## pfk1 – ATP-dependent 6-phosphofructokinase, Schizosaccharomyces pombe [O42938]

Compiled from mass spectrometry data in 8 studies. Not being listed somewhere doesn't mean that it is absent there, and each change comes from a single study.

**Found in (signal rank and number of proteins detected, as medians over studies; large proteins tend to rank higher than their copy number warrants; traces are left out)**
  cultured cells | #24 of 1800 (4 studies, 18 to 39)

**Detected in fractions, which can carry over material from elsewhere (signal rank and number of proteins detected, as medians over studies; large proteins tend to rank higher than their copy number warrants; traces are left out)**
  cultured cells, culture medium | #96 of 2800 (1 study)

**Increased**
  phosphate-free medium for 8 h vs before starvation [Schizosaccharomyces pombe whole-cell lysates]: 1.5-fold
  phosphate-free medium for 12 h vs before starvation [Schizosaccharomyces pombe whole-cell lysates]: 1.5-fold
  phosphate-free medium for 24 h vs before starvation [Schizosaccharomyces pombe whole-cell lysates]: 1.5-fold

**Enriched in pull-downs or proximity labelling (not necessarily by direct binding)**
  Hap2-GFP pull-down vs untagged control [anti-GFP pull-downs from fission yeast cells]: 3.9-fold (n=3)
  Epe1-GFP pull-down vs untagged control [anti-GFP pull-downs from Schizosaccharomyces pombe cells]: 2.9-fold (n=3)
  Epe1ΔN150-GFP pull-down vs untagged control [anti-GFP pull-downs from Schizosaccharomyces pombe cells]: 3-fold (n=3)